# CLN5 Bis(monoacylglycero)phosphate synthase CLN5, Bos taurus [Q1ZYR0]

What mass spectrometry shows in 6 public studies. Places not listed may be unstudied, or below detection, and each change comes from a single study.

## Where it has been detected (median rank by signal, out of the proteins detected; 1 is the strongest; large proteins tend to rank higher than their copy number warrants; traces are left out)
  liver: #420 of 720 (1 study)
  sperm: #1500 of 2500 (1 study)
  soft palate epithelial cells (Bos taurus with Foot-and-mouth disease virus): #1600 of 2400 (1 study)
  granulosa cells: #2300 of 4100 (1 study)

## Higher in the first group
  estrous cycle day >18 vs day 13-17 (regression) — corpus luteum of German Fleckvieh dairy cows — 2.2× (n=8)
  conventional differentiation medium vs undifferentiated myoblasts in myoblast medium — primary bovine myoblast lines derived from skeletal muscle and expanded in culture — 1.9× (n=2)